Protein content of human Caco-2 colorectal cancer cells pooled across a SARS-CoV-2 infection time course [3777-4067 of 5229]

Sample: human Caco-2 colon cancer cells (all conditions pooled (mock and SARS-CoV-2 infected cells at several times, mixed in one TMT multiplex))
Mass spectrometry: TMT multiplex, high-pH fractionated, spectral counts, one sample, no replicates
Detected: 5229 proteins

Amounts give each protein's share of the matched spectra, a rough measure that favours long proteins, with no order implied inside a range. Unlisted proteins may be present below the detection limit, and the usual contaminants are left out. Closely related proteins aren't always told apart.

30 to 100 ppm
AAR2, Protein AAR2 homolog
AATF, Protein AATF
ABCC3, ATP-binding cassette sub-family C member 3
ABI2, Abl interactor 2
ABT1, Activator of basal transcription 1
ACBD6, Acyl-CoA-binding domain-containing protein 6
ACP2, Lysosomal acid phosphatase
ACYP1, Acylphosphatase-1
ADAP1, Arf-GAP with dual PH domain-containing protein 1
AKAP7, A-kinase anchor protein 7 isoforms alpha and beta
AKT2, RAC-beta serine/threonine-protein kinase
AMACR, Alpha-methylacyl-CoA racemase
ANKRD13A, Ankyrin repeat domain-containing protein 13A
APOBEC3B, DNA dC->dU-editing enzyme APOBEC-3B
ARL15, ADP-ribosylation factor-like protein 15
ARL2, ADP-ribosylation factor-like protein 2
ARL6IP4, ADP-ribosylation factor-like protein 6-interacting protein 4
ATG5, Autophagy protein 5
ATM, Serine-protein kinase ATM
ATP11A, Phospholipid-transporting ATPase IH
ATP2C1, Calcium-transporting ATPase type 2C member 1
BABAM1, BRISC and BRCA1-A complex member 1
BCL9L, B-cell CLL/lymphoma 9-like protein
BLOC1S3, Biogenesis of lysosome-related organelles complex 1 subunit 3
BLTP3A, Bridge-like lipid transfer protein family member 3A
BRAT1, Integrator complex assembly factor BRAT1
BTAF1, TATA-binding protein-associated factor 172
C11orf68, UPF0696 protein C11orf68
C2CD5, C2 domain-containing protein 5
CA13, Carbonic anhydrase 13
CACTIN, Splicing factor Cactin
CASP7, Caspase-7
CCNT1, Cyclin-T1
CCNY, Cyclin-Y
CD47, Leukocyte surface antigen CD47
CDC34, Ubiquitin-conjugating enzyme E2 R1
CDH2, Cadherin-2
CDYL, Chromodomain Y-like protein
CENPH, Centromere protein H
CHAF1B, Chromatin assembly factor 1 subunit B
CHKA, Choline kinase alpha
CHMP4C, Charged multivesicular body protein 4c
CHTF18, Chromosome transmission fidelity protein 18 homolog
CIAO2A, Cytosolic iron-sulfur assembly component 2A
CMC1, COX assembly mitochondrial protein homolog
CMC2, COX assembly mitochondrial protein 2 homolog
CMTM6, CKLF-like MARVEL transmembrane domain-containing protein 6
CNOT2, CCR4-NOT transcription complex subunit 2
COMMD10, COMM domain-containing protein 10
COPS7A, COP9 signalosome complex subunit 7a
COPS7B, COP9 signalosome complex subunit 7b
COX7C, Cytochrome c oxidase subunit 7C, mitochondrial
CPNE8, Copine-8
CRTAP, Cartilage-associated protein
CRTC3, CREB-regulated transcription coactivator 3
CSNK1D, Casein kinase I isoform delta
CTSL, Procathepsin L
CTTNBP2NL, CTTNBP2 N-terminal-like protein
DCAF11, DDB1- and CUL4-associated factor 11
DCAF13, DDB1- and CUL4-associated factor 13
DCK, Deoxycytidine kinase
DDR1, Epithelial discoidin domain-containing receptor 1
DGLUCY, D-glutamate cyclase, mitochondrial
DHPS, Deoxyhypusine synthase
DMXL1, DmX-like protein 1
DNAAF10, Dynein axonemal assembly factor 10
DNAJB6, DnaJ homolog subfamily B member 6
DPAGT1, UDP-N-acetylglucosamine--dolichyl-phosphate N-acetylglucosaminephosphotransferase
DYNLL2, Dynein light chain 2, cytoplasmic
EED, Polycomb protein EED
EIF4E2, Eukaryotic translation initiation factor 4E type 2
ELOVL5, Very long chain fatty acid elongase 5
ENG, Endoglin
ERBB2, Receptor tyrosine-protein kinase erbB-2
ERCC2, General transcription and DNA repair factor IIH helicase subunit XPD
ERI1, 3'-5' exoribonuclease 1
EXOSC5, Exosome complex component RRP46
EXOSC8, Exosome complex component RRP43
FADD, FAS-associated death domain protein
FAM177A1, Protein FAM177A1
FECH, Ferrochelatase, mitochondrial
FHIP1B, FHF complex subunit HOOK-interacting protein 1B
FNDC3B, Fibronectin type III domain-containing protein 3B
FUNDC2, FUN14 domain-containing protein 2
GATAD2A, Transcriptional repressor p66-alpha
GCFC2, Intron Large complex component GCFC2
GINS3, DNA replication complex GINS protein PSF3
GLE1, mRNA export factor GLE1
GLMN, Glomulin
GLTPD2, Glycolipid transfer protein domain-containing protein 2
GNB1L, Guanine nucleotide-binding protein subunit beta-like protein 1
GNPNAT1, Glucosamine 6-phosphate N-acetyltransferase
GPATCH8, G patch domain-containing protein 8
GPC3, Glypican-3
GPX8, Probable glutathione peroxidase 8
GUCY2C, Guanylyl cyclase C
H1-1, Histone H1.1
H2BC26, Histone H2B type 3-B
HACL1, 2-hydroxyacyl-CoA lyase 1
HDHD2, Haloacid dehalogenase-like hydrolase domain-containing protein 2
HECTD3, E3 ubiquitin-protein ligase HECTD3
HIRIP3, HIRA-interacting protein 3
HTRA2, Serine protease HTRA2, mitochondrial
IBA57, Iron-sulfur cluster assembly factor IBA57, mitochondrial
IKBKB, Inhibitor of nuclear factor kappa-B kinase subunit beta
IKBKG, NF-kappa-B essential modulator
INSR, Insulin receptor
IQSEC2, IQ motif and SEC7 domain-containing protein 2
IRS1, Insulin receptor substrate 1
ISYNA1, Inositol-3-phosphate synthase 1
KDM2A, Lysine-specific demethylase 2A
KHDC4, KH homology domain-containing protein 4
KIAA2013, Uncharacterized protein KIAA2013
KIF3A, Kinesin-like protein KIF3A
L1RE1, LINE-1 retrotransposable element ORF1 protein
L2HGDH, L-2-hydroxyglutarate dehydrogenase, mitochondrial
LAMP2, Lysosome-associated membrane glycoprotein 2
LAMTOR2, Ragulator complex protein LAMTOR2
LIMS1, LIM and senescent cell antigen-like-containing domain protein 1
LRCH4, Leucine-rich repeat and calponin homology domain-containing protein 4
LSM1, U6 snRNA-associated Sm-like protein LSm1
LYRM4, LYR motif-containing protein 4
MAP1LC3B2, Microtubule-associated protein 1 light chain 3 beta 2
MAP2K6, Dual specificity mitogen-activated protein kinase kinase 6
MAPRE2, Microtubule-associated protein RP/EB family member 2
MCEE, Methylmalonyl-CoA epimerase, mitochondrial
METTL15, 12S rRNA N(4)-cytidine methyltransferase METTL15
MFAP1, Microfibrillar-associated protein 1
MGME1, Mitochondrial genome maintenance exonuclease 1
MMP14, Matrix metalloproteinase-14
MORC2, ATPase MORC2
MPG, DNA-3-methyladenine glycosylase
MPP7, MAGUK p55 subfamily member 7
MPZL2, Myelin protein zero-like protein 2
MRPL21, Large ribosomal subunit protein bL21m
MRPL43, Large ribosomal subunit protein mL43
MRPL48, Large ribosomal subunit protein mL48
MRPS16, Small ribosomal subunit protein bS16m
MRPS25, Small ribosomal subunit protein mS25
MTA3, Metastasis-associated protein MTA3
MTM1, Myotubularin
MTMR10, Myotubularin-related protein 10
MTMR2, Phosphatidylinositol-3,5-bisphosphate 3-phosphatase MTMR2
MYCBP2, E3 ubiquitin-protein ligase MYCBP2
MYO15B, Unconventional myosin-XVB
NCKIPSD, NCK-interacting protein with SH3 domain
NDUFA5, NADH dehydrogenase [ubiquinone] 1 alpha subcomplex subunit 5
NDUFB9, NADH dehydrogenase [ubiquinone] 1 beta subcomplex subunit 9
NDUFC2, NADH dehydrogenase [ubiquinone] 1 subunit C2
NDUFS6, NADH dehydrogenase [ubiquinone] iron-sulfur protein 6, mitochondrial
NFIC, Nuclear factor 1 C-type
NHERF2, Na(+)/H(+) exchange regulatory cofactor NHE-RF2
NME3, Nucleoside diphosphate kinase 3
NME6, Nucleoside diphosphate kinase 6
NMES1, Normal mucosa of esophagus-specific gene 1 protein
NMRAL1, NmrA-like family domain-containing protein 1
NOP10, H/ACA ribonucleoprotein complex subunit 3
NPC1, NPC intracellular cholesterol transporter 1
NTMT1, N-terminal Xaa-Pro-Lys N-methyltransferase 1
NUF2, Kinetochore protein Nuf2
ORC3, Origin recognition complex subunit 3
OSTF1, Osteoclast-stimulating factor 1
OVCA2, Esterase OVCA2
P3H3, Prolyl 3-hydroxylase 3
PACS1, Phosphofurin acidic cluster sorting protein 1
PALMD, Palmdelphin
PDZD8, PDZ domain-containing protein 8
PEX11B, Peroxisomal membrane protein 11B
PHACTR2, Phosphatase and actin regulator 2
PHC2, Polyhomeotic-like protein 2
PHKB, Phosphorylase b kinase regulatory subunit beta
PIGU, GPI-anchor transamidase component PIGU
PIK3R4, Phosphoinositide 3-kinase regulatory subunit 4
PLA2G2A, Phospholipase A2, membrane associated
PLEKHF2, Pleckstrin homology domain-containing family F member 2
POLE3, DNA polymerase epsilon subunit 3
POLR2J, DNA-directed RNA polymerase II subunit RPB11-a
PPIL2, RING-type E3 ubiquitin-protein ligase PPIL2
PPP1R12C, Protein phosphatase 1 regulatory subunit 12C
PPP2R5E, Serine/threonine-protein phosphatase 2A 56 kDa regulatory subunit epsilon isoform
PPP4R3B, Serine/threonine-protein phosphatase 4 regulatory subunit 3B
PPP6R1, Serine/threonine-protein phosphatase 6 regulatory subunit 1
PREPL, Prolyl endopeptidase-like
PRPF38B, Pre-mRNA-splicing factor 38B
PRPF39, Pre-mRNA-processing factor 39
PRRC2B, Protein PRRC2B
PRSS21, Testisin
PSMG3, Proteasome assembly chaperone 3
PTK2, Focal adhesion kinase 1
PTPMT1, Phosphatidylglycerophosphatase and protein-tyrosine phosphatase 1
PUS10, tRNA pseudouridine synthase Pus10
QPCTL, Glutaminyl-peptide cyclotransferase-like protein
QRSL1, Glutamyl-tRNA(Gln) amidotransferase subunit A, mitochondrial
RAB11FIP5, Rab11 family-interacting protein 5
RAB31, Ras-related protein Rab-31
RAB35, Ras-related protein Rab-35
RAB4B, Ras-related protein Rab-4B
RBM19, Probable RNA-binding protein 19
RBM5, RNA-binding protein 5
RBM7, RNA-binding protein 7
RBX1, E3 ubiquitin-protein ligase RBX1
RHOT1, Mitochondrial Rho GTPase 1
RMND1, Required for meiotic nuclear division protein 1 homolog
RMND5A, E3 ubiquitin-protein transferase RMND5A
RPP38, Ribonuclease P protein subunit p38
RPS19BP1, Active regulator of SIRT1
RTN4IP1, NAD(P)H oxidoreductase RTN4IP1, mitochondrial
RXRB, Retinoic acid receptor RXR-beta
S100A14, Protein S100-A14
S100A16, Protein S100-A16
SAP130, Histone deacetylase complex subunit SAP130
SAP30BP, SAP30-binding protein
SBF1, Myotubularin-related protein 5
SCAF1, Splicing factor, arginine/serine-rich 19
SDC1, Syndecan-1
SDC2, Syndecan-2
SELENOI, Ethanolaminephosphotransferase 1
SELENOO, Protein adenylyltransferase SelO, mitochondrial
SETX, Probable helicase senataxin
SHROOM2, Protein Shroom2
SIGIRR, Single Ig IL-1-related receptor
SLC25A15, Mitochondrial ornithine transporter 1
SLC25A17, Peroxisomal membrane protein PMP34
SLC25A19, Mitochondrial thiamine pyrophosphate carrier
SLC27A3, Long-chain fatty acid transport protein 3
SLX9, Ribosome biogenesis protein SLX9 homolog
SMAD4, Mothers against decapentaplegic homolog 4
SMAP1, Stromal membrane-associated protein 1
SMG1, Serine/threonine-protein kinase SMG1
SNAPIN, SNARE-associated protein Snapin
SNRPC, U1 small nuclear ribonucleoprotein C
SNTB2, Beta-2-syntrophin
SNX14, Sorting nexin-14
SNX33, Sorting nexin-33
SNX7, Sorting nexin-7
SOS1, Son of sevenless homolog 1
SP1, Transcription factor Sp1
SPC25, Kinetochore protein Spc25
SPG21, Maspardin
SPNS1, Protein spinster homolog 1
SRGAP2, SLIT-ROBO Rho GTPase-activating protein 2
STAG1, Cohesin subunit SA-1
STK10, Serine/threonine-protein kinase 10
STX6, Syntaxin-6
SULT1C4, Sulfotransferase 1C4
SUN2, SUN domain-containing protein 2
SUZ12, Polycomb protein SUZ12
SYNJ2, Synaptojanin-2
TAF6, Transcription initiation factor TFIID subunit 6
TAOK1, Serine/threonine-protein kinase TAO1
TAPBP, Tapasin
TAX1BP1, Tax1-binding protein 1
TBC1D4, TBC1 domain family member 4
TBC1D8B, TBC1 domain family member 8B
TCP11L1, T-complex protein 11-like protein 1
TIMM8B, Mitochondrial import inner membrane translocase subunit Tim8 B
TK1, Thymidine kinase, cytosolic
TMED1, Transmembrane emp24 domain-containing protein 1
TMEM192, Transmembrane protein 192
TMEM209, Transmembrane protein 209
TMEM38B, Trimeric intracellular cation channel type B
TMEM45B, Transmembrane protein 45B
TMEM63A, Mechanosensitive cation channel TMEM63A
TMT1A, Thiol S-methyltransferase TMT1A
TOMM7, Mitochondrial import receptor subunit TOM7 homolog
TP53I3, Quinone oxidoreductase PIG3
TPRN, Taperin
TRAPPC8, Trafficking protein particle complex subunit 8
TRIO, Triple functional domain protein
TTI1, TELO2-interacting protein 1 homolog
TVP23B, Golgi apparatus membrane protein TVP23 homolog B
TXNDC9, Thioredoxin domain-containing protein 9
UBE2G1, Ubiquitin-conjugating enzyme E2 G1
UBE2G2, Ubiquitin-conjugating enzyme E2 G2
UBE2H, Ubiquitin-conjugating enzyme E2 H
UBQLN1, Ubiquilin-1
UCK2, Uridine-cytidine kinase 2
UFC1, Ubiquitin-fold modifier-conjugating enzyme 1
USE1, Vesicle transport protein USE1
USP4, Ubiquitin carboxyl-terminal hydrolase 4
UXS1, UDP-glucuronic acid decarboxylase 1
VAMP2, Vesicle-associated membrane protein 2
WDR13, WD repeat-containing protein 13
WNT5A, Protein Wnt-5a
YIPF5, Protein YIPF5
ZC3HAV1L, Zinc finger CCCH-type antiviral protein 1-like
ZCCHC8, Zinc finger CCHC domain-containing protein 8
ZFPL1, Zinc finger protein-like 1
ZFYVE19, Abscission/NoCut checkpoint regulator
ZNF830, Zinc finger protein 830
ZNG1B, Zinc-regulated GTPase metalloprotein activator 1B